**rida 2-iminobutanoate/2-iminopropanoate deaminase in Danio rerio**

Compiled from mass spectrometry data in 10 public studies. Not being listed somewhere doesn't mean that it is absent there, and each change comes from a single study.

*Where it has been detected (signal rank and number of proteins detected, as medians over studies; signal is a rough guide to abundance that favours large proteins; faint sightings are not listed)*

• liver  rank 200 of 3000 (2 studies, 140 to 260)
• PAC2 cells  rank 770 of 6400 (1 study)
• eye  rank 570 of 2700 (1 study)
• testis  rank 510 of 1100 (1 study)
• endothelial cells  rank 750 of 2000 (1 study)
• embryo  rank 1100 of 2700 (2 studies, 730 to 1400)
• sperm  rank 1700 of 4700 (1 study)
• gastrointestinal tract  rank 1100 of 1700 (1 study)

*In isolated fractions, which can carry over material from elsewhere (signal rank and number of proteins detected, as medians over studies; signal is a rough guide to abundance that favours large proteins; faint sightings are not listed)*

• lens, nucleus  rank 300 of 1500 (1 study)
• lens, cortex  rank 410 of 1600 (1 study)